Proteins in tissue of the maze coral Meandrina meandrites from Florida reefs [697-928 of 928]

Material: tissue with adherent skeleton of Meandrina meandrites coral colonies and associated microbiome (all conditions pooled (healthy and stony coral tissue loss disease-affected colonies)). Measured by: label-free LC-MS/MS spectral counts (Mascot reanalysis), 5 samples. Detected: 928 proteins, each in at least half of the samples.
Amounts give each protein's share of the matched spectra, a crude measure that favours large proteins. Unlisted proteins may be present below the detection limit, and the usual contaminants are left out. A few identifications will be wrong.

rank	id	accession	name	matched_species	abundance (%)	seen_in
697	PMEA_00012057	A0AAU9WTK8	Medium-chain acyl-CoA ligase ACSF2, mitochondrial	Pocillopora meandrina	0.034	5/5
698	A0A2B4SMR1	A0A2B4SMR1	Proteasome subunit beta	Stylophora pistillata	0.034	4/5
699	PMEA_00006495	A0AAU9WK32	Phosphotransferase	Pocillopora meandrina	0.034	5/5
700	PMEA_00013099	A0AAU9WXS9	ShKT domain-containing protein	Pocillopora meandrina	0.034	5/5
701	A0AAU9XYD6	A0AAU9XYD6	FAD-binding PCMH-type domain-containing protein	Pocillopora meandrina	0.034	5/5
702	PEVE_00002410	A0ABN8LQP4	Complement component 1 Q subcomponent-binding protein, mitochondrial	Porites evermanni	0.034	5/5
703	PMEA_00025298	A0AAU9XLZ6	NADP-dependent oxidoreductase domain-containing protein	Pocillopora meandrina	0.034	4/5
704	A0AAU9WE68	A0AAU9WE68	mitogen-activated protein kinase	Pocillopora meandrina	0.034	4/5
705	A0AAD9QZW5	A0AAD9QZW5	Costars family protein ABRACL	Acropora cervicornis	0.034	5/5
706	A0AAU9WND1	A0AAU9WND1	Amino acid transporter	Pocillopora meandrina	0.034	5/5
707	A0AAD9VEY0	A0AAD9VEY0	Anoctamin	Acropora cervicornis	0.034	4/5
708	A0A2B4S7H9	A0A2B4S7H9	Serine/arginine-rich splicing factor 10	Stylophora pistillata	0.034	5/5
709	PLOB_00011272	A0ABN8NBY6	Actin-related protein 2/3 complex subunit 3	Porites lobata	0.034	5/5
710	A0A2B4SYL2	A0A2B4SYL2	Putative S-adenosylmethionine-dependent methyltransferase	Stylophora pistillata	0.034	5/5
711	A0AAD9V9S6	A0AAD9V9S6	Pleckstrin homology domain-containing family F member 2	Acropora cervicornis	0.034	5/5
712	PMEA_00006396	A0AAU9WJT2	EF-hand domain-containing protein	Pocillopora meandrina	0.034	5/5
713	A0ABN8PF01	A0ABN8PF01	Ras-related protein Rab-18-B	Porites lobata	0.034	4/5
714	A0ABN8MKQ6	A0ABN8MKQ6	26S proteasome non-ATPase regulatory subunit 6	Porites evermanni	0.034	5/5
715	STIP1_2	A0A9X0CY33	Stress-induced-phosphoprotein 1	Desmophyllum pertusum	0.034	5/5
716	A0A2B4R732	A0A2B4R732	Band 7 domain-containing protein	Stylophora pistillata	0.034	5/5
717	NPEPL1	A0A9W9YHL5	Aminopeptidase npepl1	Desmophyllum pertusum	0.034	4/5
718	A0A2B4SX12	A0A2B4SX12	Uncharacterized protein	Stylophora pistillata	0.034	5/5
719	PMEA_00000805	A0AAU9VLB4	Lysine--tRNA ligase	Pocillopora meandrina	0.034	5/5
720	A0A2B4SYH2	A0A2B4SYH2	Mitochondrial import receptor subunit TOM70	Stylophora pistillata	0.034	5/5
721	PEVE_00042439	A0ABN8PEJ7	ATP synthase subunit gamma	Porites evermanni	0.034	5/5
722	PMEA_00035357	A0AAU9WAJ4	GOLD domain-containing protein	Pocillopora meandrina	0.034	4/5
723	PMEA_00003648	A0AAU9WAR3	EF-hand domain-containing protein	Pocillopora meandrina	0.034	5/5
724	A0AAD9QXU7	A0AAD9QXU7	Small ribosomal subunit protein eS28	Acropora cervicornis	0.034	5/5
725	A0A2B4SHZ4	A0A2B4SHZ4	Serine/threonine-protein phosphatase	Stylophora pistillata	0.034	5/5
726	A0ABN8MH67	A0ABN8MH67	Large ribosomal subunit protein uL18	Porites evermanni	0.034	5/5
727	A0ABN8MFH4	A0ABN8MFH4	Large ribosomal subunit protein eL14	Porites evermanni	0.034	5/5
728	A0A2B4SB56	A0A2B4SB56	Endophilin-B1	Stylophora pistillata	0.034	5/5
729	AWC38_SpisGene19012	A0A2B4RJN5	Uncharacterized protein	Stylophora pistillata	0.034	4/5
730	A0ABN8QL29	A0ABN8QL29	Agmatinase	Porites evermanni	0.034	5/5
731	PMEA_00020326	A0AAU9XB16	Glycosyl transferase family 1 domain-containing protein	Pocillopora meandrina	0.034	4/5
732	A0A2B4RMF7	A0A2B4RMF7	DUF924 domain-containing protein	Stylophora pistillata	0.034	4/5
733	A0ABN8MZT4	A0ABN8MZT4	Phosphomannomutase	Porites lobata	0.034	4/5
734	A0A2B4S6N7	A0A2B4S6N7	cAMP-dependent protein kinase type II regulatory subunit	Stylophora pistillata	0.034	4/5
735	PEVE_00030013	A0ABN8SUV0	Hydroxysteroid dehydrogenase-like protein 2	Porites evermanni	0.034	4/5
736	PMEA_00000355	A0AAU9VJG5	Mitochondrial 3-ketoacyl-coa thiolase	Pocillopora meandrina	0.034	4/5
737	PMEA_00018307	A0AAU9X8F5	Galactose mutarotase	Pocillopora meandrina	0.033	3/5
738	A0A2B4SSS5	A0A2B4SSS5	Glycogen [starch] synthase	Stylophora pistillata	0.033	3/5
739	PMEA_00004253	A0AAU9WAF3	Mitochondrial enolase superfamily member 1	Pocillopora meandrina	0.033	4/5
740	PMEA_00018790	A0AAU9X7M6	2,3-bisphosphoglycerate-independent phosphoglycerate mutase	Pocillopora meandrina	0.033	4/5
741	Rpl23a	A0A2B4RIC5	60S ribosomal protein L23a	Stylophora pistillata	0.033	3/5
742	PMEA_00025900	A0AAU9W105	EF-hand domain-containing protein	Pocillopora meandrina	0.033	3/5
743	PMEA_00033500	A0AAU9W698	Acid ceramidase	Pocillopora meandrina	0.033	3/5
744	P5673_026586	A0AAD9UW80	Disco-interacting protein 2-like protein C	Acropora cervicornis	0.033	3/5
745	A0AAU9WDZ1	A0AAU9WDZ1	Protein-lysine N-methyltransferase SMYD4	Pocillopora meandrina	0.033	3/5
746	PEVE_00027251	A0ABN8MFB1	Small ribosomal subunit protein uS17	Porites evermanni	0.033	3/5
747	P5673_024600	A0AAD9UXW1	Copine-3	Acropora cervicornis	0.032	4/5
748	A0A2B4SF30	A0A2B4SF30	UDP-glucose 4-epimerase	Stylophora pistillata	0.032	4/5
749	OS493_011726	A0A9X0CF22	C2 domain-containing protein	Desmophyllum pertusum	0.032	4/5
750	A0A2B4RNV5	A0A2B4RNV5	26S proteasome non-ATPase regulatory subunit 13	Stylophora pistillata	0.032	4/5
751	PMEA_00025579	A0AAU9VWR4	TOG domain-containing protein	Pocillopora meandrina	0.032	4/5
752	A0A2B4SA44	A0A2B4SA44	Lactoylglutathione lyase	Stylophora pistillata	0.032	4/5
753	PMEA_00029120	A0AAU9VYE7	V-type proton ATPase subunit	Pocillopora meandrina	0.032	4/5
754	A0A2B4SS65	A0A2B4SS65	Transcriptional activator protein Pur-alpha	Stylophora pistillata	0.032	4/5
755	PMEA_00035378	A0AAU9W9E3	SAM domain-containing protein	Pocillopora meandrina	0.032	4/5
756	A0ABN8MSC5	A0ABN8MSC5	Signal peptidase complex catalytic subunit SEC11	Porites lobata	0.032	4/5
757	Eftud2	A0A2B4RYH5	116 kDa U5 small nuclear ribonucleoprotein component	Stylophora pistillata	0.032	4/5
758	OS493_004506	A0A9X0CZ81	START domain-containing protein	Desmophyllum pertusum	0.032	4/5
759	Arl1	A0A2B4SHR0	ADP-ribosylation factor-like protein 1	Stylophora pistillata	0.032	4/5
760	PLOB_00043847	A0ABN8PHW5	Importin N-terminal domain-containing protein	Porites lobata	0.032	3/5
761	A0A2B4RY29	A0A2B4RY29	mannose-1-phosphate guanylyltransferase	Stylophora pistillata	0.032	3/5
762	A0AAU9VRY3	A0AAU9VRY3	Nicotinamide phosphoribosyltransferase	Pocillopora meandrina	0.032	3/5
763	C7M84_001361	A0A423TU49	UMP-CMP kinase	Penaeus vannamei	0.031	4/5
764	A0A2B4SIG3	A0A2B4SIG3	BolA-like protein 2	Stylophora pistillata	0.031	4/5
765	P5673_015500	A0AAD9QHT1	Villin-1	Acropora cervicornis	0.031	4/5
766	A0A9X0D3C8	A0A9X0D3C8	Tubulin-specific chaperone A	Desmophyllum pertusum	0.031	4/5
767	PMEA_00001191	A0AAU9VKW7	GB1/RHD3-type G domain-containing protein	Pocillopora meandrina	0.031	4/5
768	PDLIM5	A0A2B4RTQ4	PDZ and LIM domain protein 5	Stylophora pistillata	0.031	4/5
769	PMEA_00010099	A0AAU9VQN8	RRM domain-containing protein	Pocillopora meandrina	0.031	4/5
770	PMEA_00025325	A0AAU9XLX1	Ubiquitin carboxyl-terminal hydrolase	Pocillopora meandrina	0.031	4/5
771	PMEA_00017755	A0AAU9X4U9	WASH complex subunit 4	Pocillopora meandrina	0.031	4/5
772	NEMVEDRAFT_v1g226298	A7RKV4	Large ribosomal subunit protein eL38	Nematostella vectensis	0.031	4/5
773	PEVE_00009738	A0ABN8M306	Arf-GAP domain-containing protein	Porites evermanni	0.031	4/5
774	OS493_009272	A0A9W9Z2V5	Tubulin alpha chain	Desmophyllum pertusum	0.031	4/5
775	A0A2B4RV77	A0A2B4RV77	Oxysterol-binding protein	Stylophora pistillata	0.031	4/5
776	LOC118426622	A0A9J7N577	E2 ubiquitin-conjugating enzyme	Branchiostoma floridae	0.031	4/5
777	PMEA_00035450	A0AAU9Y2G3	Cytoskeleton assembly control protein	Pocillopora meandrina	0.031	4/5
778	GSTM3	A0A2B4SHD3	glutathione transferase	Stylophora pistillata	0.031	4/5
779	A0A2B4S916	A0A2B4S916	Sodium-coupled monocarboxylate transporter 1	Stylophora pistillata	0.031	4/5
780	PMEA_00027638	A0AAU9XRR5	Beta-chimaerin	Pocillopora meandrina	0.031	4/5
781	PMEA_00016865	A0AAU9VS19	Mitochondrial 2-oxoglutarate/malate carrier protein	Pocillopora meandrina	0.031	4/5
782	ACX2	A0A2B4SQD7	Acyl-coenzyme A oxidase	Stylophora pistillata	0.031	4/5
783	P5673_000148	A0AAD9R6Q5	Ubiquitin carboxyl-terminal hydrolase 14	Acropora cervicornis	0.031	4/5
784	A0A2B4SX87	A0A2B4SX87	Protein scribble-like	Stylophora pistillata	0.031	4/5
785	A0A2B4SAR4	A0A2B4SAR4	Ubiquitin fusion degradation protein 1-like	Stylophora pistillata	0.031	4/5
786	A0AAU9WYA3	A0AAU9WYA3	Dedicator of cytokinesis protein 7	Pocillopora meandrina	0.031	4/5
787	PMEA_00017433	A0AAU9VTR3	Uncharacterized protein	Pocillopora meandrina	0.031	4/5
788	A0A2B4RFY6	A0A2B4RFY6	G domain-containing protein	Stylophora pistillata	0.031	4/5
789	A0A2B4S7Q9	A0A2B4S7Q9	Reticulocyte-binding protein 2-like a	Stylophora pistillata	0.031	4/5
790	PMEA_00000675	A0AAU9VNN9	CCR4-NOT transcription complex subunit 1	Pocillopora meandrina	0.031	4/5
791	PEVE_00044685	A0ABN8PQJ2	V-type proton ATPase subunit G	Porites evermanni	0.031	4/5
792	DIAPH1	A0A2B4SYL8	Protein diaphanous-like 1	Stylophora pistillata	0.031	4/5
793	rpl35a	A0A2B4SZT7	Large ribosomal subunit protein eL33	Stylophora pistillata	0.031	4/5
794	PEVE_00044548	A0ABN8LNE6	Protein transport protein Sec61 subunit beta	Porites evermanni	0.031	4/5
795	Rpt2	A0A2B4SG63	26S protease regulatory subunit 4	Stylophora pistillata	0.031	4/5
796	GLG1	A0A2B4RWU0	Golgi apparatus protein 1	Stylophora pistillata	0.031	4/5
797	A0AAD9PYE4	A0AAD9PYE4	3-hydroxypropionyl-coenzyme A dehydratase	Acropora cervicornis	0.031	4/5
798	A0AAU9XF83	A0AAU9XF83	26S proteasome non-ATPase regulatory subunit 8	Pocillopora meandrina	0.031	4/5
799	NEMVEDRAFT_v1g97737	A7RYJ9	Arrestin C-terminal-like domain-containing protein	Nematostella vectensis	0.031	4/5
800	A0A2B4RSZ9	A0A2B4RSZ9	Phosphoribosyl pyrophosphate synthase-associated protein 2	Stylophora pistillata	0.031	4/5
801	PMEA_00001315	A0AAU9VMZ5	Prefoldin subunit 1	Pocillopora meandrina	0.031	3/5
802	P5673_007689	A0AAD9VB34	Coatomer subunit epsilon	Acropora cervicornis	0.031	3/5
803	A0AAU9X5D4	A0AAU9X5D4	ADP-ribosylation factor-like protein 8B	Pocillopora meandrina	0.03	3/5
804	PMEA_00030363	A0AAU9XU79	Fibrinogen C-terminal domain-containing protein	Pocillopora meandrina	0.03	3/5
805	PMEA_00008213	A0AAU9WMG8	RNA helicase	Pocillopora meandrina	0.03	3/5
806	A0A2B4RUN6	A0A2B4RUN6	Eukaryotic translation initiation factor 3 subunit E	Stylophora pistillata	0.03	3/5
807	PMEA_00007625	A0AAU9WL45	RRM domain-containing protein	Pocillopora meandrina	0.03	3/5
808	P5673_023003	A0AAD9Q5X1	Endoplasmic reticulum chaperone BiP	Acropora cervicornis	0.03	3/5
809	A0A2B4S2T6	A0A2B4S2T6	DnaJ homolog subfamily C member 22	Stylophora pistillata	0.03	3/5
810	PMEA_00024509	A0AAU9XKV4	Argininosuccinate lyase	Pocillopora meandrina	0.025	3/5
811	A0A2B4RXC7	A0A2B4RXC7	Kinesin heavy chain	Stylophora pistillata	0.025	3/5
812	A0A2B4SW83	A0A2B4SW83	Splicing factor 3B subunit 3	Stylophora pistillata	0.025	3/5
813	A0A2B4RNW2	A0A2B4RNW2	Medium-chain specific acyl-CoA dehydrogenase, mitochondrial	Stylophora pistillata	0.025	3/5
814	A0AAU9XWC7	A0AAU9XWC7	Small nuclear ribonucleoprotein Sm D2	Pocillopora meandrina	0.025	3/5
815	PEVE_00042391	A0ABN8LT53	Peptidase S1 domain-containing protein	Porites evermanni	0.025	3/5
816	PEVE_00018569	A0ABN8SAD0	fructose-bisphosphatase	Porites evermanni	0.025	3/5
817	NR2F1	A0A9W9ZQ19	COUP transcription factor 1	Desmophyllum pertusum	0.024	3/5
818	A0A2B4RWV7	A0A2B4RWV7	Pyruvate kinase	Stylophora pistillata	0.024	3/5
819	PMEA_00013413	A0AAU9WWR2	Peptidase metallopeptidase domain-containing protein	Pocillopora meandrina	0.023	3/5
820	PMEA_00027184	A0AAU9XPA7	Delta-1-pyrroline-5-carboxylate synthase	Pocillopora meandrina	0.023	3/5
821	P5673_002537	A0AAD9VF92	Protein DD3-3	Acropora cervicornis	0.023	3/5
822	guaD	A0A2B4RZH3	Guanine deaminase	Stylophora pistillata	0.023	3/5
823	PMEA_00008477	A0AAU9WN94	Uncharacterized protein	Pocillopora meandrina	0.023	3/5
824	A0A2B4RQ22	A0A2B4RQ22	Tyrosine-protein kinase	Stylophora pistillata	0.023	3/5
825	A0A2B4SA27	A0A2B4SA27	Proteasome subunit alpha type	Stylophora pistillata	0.023	3/5
826	PMEA_00018501	A0AAU9X6Z7	Small ribosomal subunit protein eS17	Pocillopora meandrina	0.023	3/5
827	PMEA_00017763	A0AAU9X4R6	Protein DD3-3	Pocillopora meandrina	0.023	3/5
828	PMEA_00020277	A0AAU9XBR8	Biogenesis of lysosome-related organelles complex 1 subunit 7	Pocillopora meandrina	0.023	3/5
829	P5673_014793	A0AAD9V5I8	Sorcin	Acropora cervicornis	0.023	3/5
830	PMEA_00006546	A0AAU9WK62	Dipeptidyl peptidase 2	Pocillopora meandrina	0.023	3/5
831	PMEA_00017572	A0AAU9X667	PX domain-containing protein	Pocillopora meandrina	0.022	3/5
832	A0A2B4SCP6	A0A2B4SCP6	RNA helicase	Stylophora pistillata	0.022	3/5
833	PMEA_00026756	A0AAU9XLY4	Peptide-N(4)-(N-acetyl-beta-glucosaminyl)asparagine amidase	Pocillopora meandrina	0.022	3/5
834	PMEA_00009426	A0AAU9WRF1	glutamate carboxypeptidase II	Pocillopora meandrina	0.022	3/5
835	P5673_020915	A0AAD9Q985	Serine/threonine-protein phosphatase	Acropora cervicornis	0.022	3/5
836	PMEA_00029275	A0AAU9W3D8	Uncharacterized protein	Pocillopora meandrina	0.022	3/5
837	A0A2B4REL4	A0A2B4REL4	NADH dehydrogenase [ubiquinone] flavoprotein 1, mitochondrial	Stylophora pistillata	0.022	3/5
838	NEMVEDRAFT_v1g237378	A7SMZ7	Dynein light chain roadblock	Nematostella vectensis	0.022	3/5
839	A0A2B4S6Q6	A0A2B4S6Q6	WASH complex subunit strumpellin	Stylophora pistillata	0.022	3/5
840	GSTU20	A0A2B4SM29	Glutathione S-transferase omega	Stylophora pistillata	0.022	3/5
841	A0A2B4RI32	A0A2B4RI32	Derlin	Stylophora pistillata	0.022	3/5
842	PMEA_00003646	A0AAU9WCY5	non-specific serine/threonine protein kinase	Pocillopora meandrina	0.022	3/5
843	PMEA_00005152	A0AAU9WGP0	Phospholipase B-like	Pocillopora meandrina	0.022	3/5
844	Loxhd1	A0A2B4RFJ6	Lipoxygenase-likey domain-containing protein 1	Stylophora pistillata	0.022	3/5
845	PMEA_00013400	A0AAU9WVK6	Protein kinase domain-containing protein	Pocillopora meandrina	0.022	3/5
846	PEVE_00022149	A0ABN8SJ67	Coronin	Porites evermanni	0.022	3/5
847	PMEA_00029160	A0AAU9W050	Uncharacterized protein	Pocillopora meandrina	0.022	3/5
848	Snx30	A0A2B4RSF2	Sorting nexin-30	Stylophora pistillata	0.022	3/5
849	A0A2B4SLE3	A0A2B4SLE3	Proteasome subunit alpha type	Stylophora pistillata	0.022	3/5
850	PMEA_00018231	A0AAU9X7D1	Nuclear protein localization protein 4 homolog	Pocillopora meandrina	0.022	3/5
851	A0A2B4T1S6	A0A2B4T1S6	Parkin coregulated gene protein-like	Stylophora pistillata	0.022	3/5
852	OS493_032179	A0A9X0D8Z6	Vitellogenin domain-containing protein	Desmophyllum pertusum	0.022	3/5
853	P5673_017215	A0AAD9QF72	Epidermal retinol dehydrogenase 2	Acropora cervicornis	0.022	3/5
854	PMEA_00001073	A0AAU9VPG7	Adenine phosphoribosyltransferase	Pocillopora meandrina	0.022	3/5
855	PMEA_00011316	A0AAU9WSE4	3-hydroxyisobutyrate dehydrogenase	Pocillopora meandrina	0.022	3/5
856	P5673_022215	A0AAD9Q6Z3	small monomeric GTPase	Acropora cervicornis	0.022	3/5
857	A0AAD9QEY3	A0AAD9QEY3	26S proteasome non-ATPase regulatory subunit 14	Acropora cervicornis	0.022	3/5
858	PEVE_00028569	A0ABN8MAB7	MOB kinase activator-like 1	Porites evermanni	0.022	3/5
859	A0AAD9PV41	A0AAD9PV41	Polycystin-2	Acropora cervicornis	0.022	3/5
860	A0AAD9UVA4	A0AAD9UVA4	Centrin-2	Acropora cervicornis	0.022	3/5
861	A0A2B4SQB0	A0A2B4SQB0	Golgi reassembly-stacking protein 2	Stylophora pistillata	0.022	3/5
862	PEVE_00037598	A0ABN8LK54	T-complex protein 1 subunit epsilon	Porites evermanni	0.022	3/5
863	PMEA_00025377	A0AAU9XMH7	Microtubule-associated protein RP/EB family member 1	Pocillopora meandrina	0.022	3/5
864	PMEA_00003755	A0AAU9WH59	GMP phosphodiesterase delta subunit domain-containing protein	Pocillopora meandrina	0.022	3/5
865	PMEA_00003020	A0AAU9WD81	Ankyrin repeat and FYVE domain-containing protein 1	Pocillopora meandrina	0.022	3/5
866	PMEA_00009228	A0AAU9WPZ2	VWFA domain-containing protein	Pocillopora meandrina	0.022	3/5
867	A0ABN8N486	A0ABN8N486	Lipoxygenase domain-containing protein	Porites lobata	0.022	3/5
868	PMEA_00013115	A0AAU9WXU4	Radial spoke head protein 9 homolog	Pocillopora meandrina	0.022	3/5
869	A0AAD9VGX8	A0AAD9VGX8	Inositol polyphosphate 5-phosphatase K	Acropora cervicornis	0.022	3/5
870	PMEA_00026703	A0AAU9XLQ0	Non-specific serine/threonine protein kinase	Pocillopora meandrina	0.022	3/5
871	P5673_017814	A0AAD9QEC7	Calretinin	Acropora cervicornis	0.022	3/5
872	PMEA_00013996	A0AAU9WYU1	very-long-chain enoyl-CoA reductase	Pocillopora meandrina	0.022	3/5
873	PMEA_00028346	A0AAU9W3J4	Protein VAC14 homolog	Pocillopora meandrina	0.022	3/5
874	A0A2B4SH38	A0A2B4SH38	Cytosol aminopeptidase	Stylophora pistillata	0.022	3/5
875	hisC	A0A2B4RJQ8	histidinol-phosphate transaminase	Stylophora pistillata	0.022	3/5
876	A0A2B4S3U0	A0A2B4S3U0	LIM domain-containing protein	Stylophora pistillata	0.022	3/5
877	PMEA_00018450	A0AAU9X6Y6	JmjC domain-containing protein	Pocillopora meandrina	0.022	3/5
878	ACSS3	A0A2B4SHT0	Acyl-CoA synthetase short-chain family member 3, mitochondrial	Stylophora pistillata	0.022	3/5
879	A0AAD9VHA3	A0AAD9VHA3	Septin-2	Acropora cervicornis	0.022	3/5
880	Pck2	A0A2B4RS68	phosphoenolpyruvate carboxykinase (GTP)	Stylophora pistillata	0.022	3/5
881	A0A2B4RR63	A0A2B4RR63	Carboxymuconolactone decarboxylase-like domain-containing protein	Stylophora pistillata	0.022	3/5
882	PLOB_00031824	A0ABN8P0A8	EF-hand domain-containing protein	Porites lobata	0.022	3/5
883	A0ABN8N6G7	A0ABN8N6G7	long-chain-fatty-acid--CoA ligase	Porites lobata	0.022	3/5
884	A0A2B4RP09	A0A2B4RP09	Ubiquitin-like-conjugating enzyme ATG3	Stylophora pistillata	0.022	3/5
885	slc44a4	A0A2B4T257	Choline transporter-like protein	Stylophora pistillata	0.022	3/5
886	A0AAD9VEG6	A0AAD9VEG6	Neutrophil cytosol factor 2	Acropora cervicornis	0.022	3/5
887	PEVE_00015401	A0ABN8LZ90	Ras GTPase-activating-like protein IQGAP1	Porites evermanni	0.022	3/5
888	PMEA_00013636	A0AAU9WZ18	Uncharacterized protein	Pocillopora meandrina	0.022	3/5
889	SQRDL	A0A2B4SMT9	Sulfide:quinone oxidoreductase, mitochondrial	Stylophora pistillata	0.022	3/5
890	A0A2B4RQG9	A0A2B4RQG9	Glycine N-methyltransferase	Stylophora pistillata	0.022	3/5
891	A0AAD9Q2Q5	A0AAD9Q2Q5	Tyrosine-protein kinase	Acropora cervicornis	0.022	3/5
892	PMEA_00022171	A0AAU9VRK4	Sarcosine dehydrogenase	Pocillopora meandrina	0.022	3/5
893	PMEA_00022264	A0AAU9VRS6	Ubiquitin carboxyl-terminal hydrolase	Pocillopora meandrina	0.02	3/5
894	PMEA_00034138	A0AAU9XY36	procollagen-proline 4-dioxygenase	Pocillopora meandrina	0.02	3/5
895	P5673_012356	A0AAD9V7K5	Glutathionyl-hydroquinone reductase YqjG	Acropora cervicornis	0.02	3/5
896	PMEA_00029122	A0AAU9VYJ4	vesicle-fusing ATPase	Pocillopora meandrina	0.02	3/5
897	A0AAU9XI28	A0AAU9XI28	EF-hand domain-containing family member C2	Pocillopora meandrina	0.02	3/5
898	PMEA_00008719	A0AAU9WQG5	protein-synthesizing GTPase	Pocillopora meandrina	0.02	3/5
899	A0AAU9X5E0	A0AAU9X5E0	40S ribosomal protein S15a	Pocillopora meandrina	0.02	3/5
900	magt1	A0A2B4T0L4	Magnesium transporter protein 1	Stylophora pistillata	0.02	3/5
901	A0AAD9V527	A0AAD9V527	glycerol-3-phosphate dehydrogenase	Acropora cervicornis	0.02	3/5
902	GOT1	A0A2B4SIJ8	Aspartate aminotransferase	Stylophora pistillata	0.02	3/5
903	A0A2B4SQL2	A0A2B4SQL2	Flavin reductase (NADPH)	Stylophora pistillata	0.02	3/5
904	A0AAD9PYL3	A0AAD9PYL3	U5 small nuclear ribonucleoprotein 40 kDa protein	Acropora cervicornis	0.02	3/5
905	PMEA_00014851	A0AAU9WZJ6	Importin N-terminal domain-containing protein	Pocillopora meandrina	0.02	3/5
906	PMEA_00020040	A0AAU9XC26	Serine/threonine-protein phosphatase CPPED1	Pocillopora meandrina	0.02	3/5
907	A0AAU9W5V2	A0AAU9W5V2	WH1 domain-containing protein	Pocillopora meandrina	0.02	3/5
908	PMEA_00025314	A0AAU9XN49	phosphoenolpyruvate mutase	Pocillopora meandrina	0.02	3/5
909	PMEA_00018585	A0AAU9X755	Large ribosomal subunit protein uL22	Pocillopora meandrina	0.02	3/5
910	PMEA_00004133	A0AAU9WGS0	COP9 signalosome complex subunit 5	Pocillopora meandrina	0.02	3/5
911	A0A2B4SKW7	A0A2B4SKW7	GDP-fucose protein O-fucosyltransferase 2	Stylophora pistillata	0.02	3/5
912	P5673_000607	A0AAD9VH86	Dystonin	Acropora cervicornis	0.02	3/5
913	A0A2B4SH99	A0A2B4SH99	Utrophin	Stylophora pistillata	0.02	3/5
914	TPM2	A0A2B4RTG6	Tropomyosin beta chain	Stylophora pistillata	0.02	3/5
915	A0AAD9R7U1	A0AAD9R7U1	Beta-glucuronidase	Acropora cervicornis	0.02	3/5
916	A0A2B4RL37	A0A2B4RL37	Calcineurin B-likeous protein 1	Stylophora pistillata	0.02	3/5
917	PMEA_00016565	A0AAU9VR65	CSD domain-containing protein	Pocillopora meandrina	0.02	3/5
918	PEVE_00044506	A0ABN8PPJ2	Protein kinase domain-containing protein	Porites evermanni	0.02	3/5
919	PEVE_00033822	A0ABN8MFP8	T-complex protein 1 subunit beta	Porites evermanni	0.02	3/5
920	PMEA_00018553	A0AAU9X8C0	BTB domain-containing protein	Pocillopora meandrina	0.02	3/5
921	PMEA_00023698	A0AAU9XGL5	Cytochrome P450	Pocillopora meandrina	0.02	3/5
922	P5673_007503	A0AAD9VBP4	Oxysterol-binding protein	Acropora cervicornis	0.02	3/5
923	PMEA_00029995	A0AAU9XSQ7	Chitinase domain-containing protein 1	Pocillopora meandrina	0.02	3/5
924	STX1B	A0A2B4S9A4	Syntaxin-1B	Stylophora pistillata	0.02	3/5
925	PMEA_00009700	A0AAU9WR55	Calcineurin-like phosphoesterase domain-containing protein	Pocillopora meandrina	0.02	3/5
926	tubb4	A0A2B4RZN2	Tubulin beta chain	Stylophora pistillata	0.02	3/5
927	Rragc	A0A2B4R6R1	Ras-related GTP-binding protein C	Stylophora pistillata	0.02	3/5
928	PMEA_00014312	A0AAU9WYR8	Cytochrome P450 20A1-like	Pocillopora meandrina	0.02	3/5